GRIP domain-containing protein (CHLRE_05g236050v5) in Chlamydomonas reinhardtii

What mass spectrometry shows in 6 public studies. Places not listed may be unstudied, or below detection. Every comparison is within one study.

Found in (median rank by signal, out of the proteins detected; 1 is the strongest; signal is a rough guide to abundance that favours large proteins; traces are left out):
cultured cells: rank 2200 of 7100 (3 studies, 800 to 2800)

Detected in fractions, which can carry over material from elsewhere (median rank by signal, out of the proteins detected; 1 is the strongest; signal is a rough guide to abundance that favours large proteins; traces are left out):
cultured cells, nucleus: rank 74 of 460 (1 study)

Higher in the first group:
very low CO2 (24 h) vs high CO2, in CP12 deletion mutant, in Chlamydomonas reinhardtii CC-4349 cells grown photoautotrophically: 1.9× (n=6)

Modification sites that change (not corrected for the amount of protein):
S1613 phosphorylation (CHLRE_05g236050v5): high light for 24 h vs normal light, in Chlamydomonas reinhardtii cells grown photoautotrophically in TP medium (strains CC-124, CC-125 and CC-4375 IFT46::YFP): 1.9× higher (n=12)
S1672 phosphorylation (CHLRE_05g236050v5): high light for 24 h vs normal light, in Chlamydomonas reinhardtii cells grown photoautotrophically in TP medium (strains CC-124, CC-125 and CC-4375 IFT46::YFP): 3.3× higher (n=12)